## Effect of UV-C irradiation on the XPC-GFP interactome in human U2OS cells

XPC recognizes helix-distorting DNA lesions and recruits the TFIIH complex to begin nucleotide excision repair; UV lesions are also bound by the DDB1–DDB2 complex, which forms a ubiquitin ligase with CUL4A or CUL4B. GFP-tagged XPC, re-expressed in XPC-knockout U2OS cells, was pulled down with GFP-binding beads from cells irradiated with UV-C (20 J/m2, harvested after 1 h) or left unirradiated.

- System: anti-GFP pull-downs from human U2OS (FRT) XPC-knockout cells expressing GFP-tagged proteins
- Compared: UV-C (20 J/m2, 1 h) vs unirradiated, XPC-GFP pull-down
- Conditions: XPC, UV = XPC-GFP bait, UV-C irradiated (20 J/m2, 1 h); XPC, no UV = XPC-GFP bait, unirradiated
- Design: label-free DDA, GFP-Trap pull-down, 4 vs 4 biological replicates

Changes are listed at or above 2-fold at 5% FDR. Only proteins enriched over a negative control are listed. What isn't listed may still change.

Of 1295 proteins tested, 3 were higher and none lower in “XPC, UV” than in “XPC, no UV”.

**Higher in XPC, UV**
CUL4A (Cullin-4A): 6.7x, 4/4 agree, q=0.008; GTF2H4 (General transcription factor IIH subunit 4): 5.8x, 4/4 agree, q=0.01; CUL4B (Cullin-4B): 4.8x, 4/4 agree, q=0.008.

Three proteins pass the test for a rise with irradiation: the cullin scaffolds CUL4A and CUL4B of the DDB2 ligase, and GTF2H4, the p52 subunit of TFIIH. This fits XPC joining the upstream damage-recognition complex and then recruiting TFIIH at UV lesions.